ppa – Inorganic pyrophosphatase in Streptomyces coelicolor

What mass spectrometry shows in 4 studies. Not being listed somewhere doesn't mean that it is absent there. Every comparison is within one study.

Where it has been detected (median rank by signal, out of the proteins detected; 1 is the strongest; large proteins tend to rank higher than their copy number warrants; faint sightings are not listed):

- cultured cells; #390 of 1900 (4 studies, 76 to 1300)

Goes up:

- Streptomyces coelicolor colonies grown on SFM agar; strain 2H1I vs wild type: 1.6x (n=3)
- Streptomyces coelicolor colonies grown on SFM agar; strain 9H1A vs wild type: 1.9x (n=3)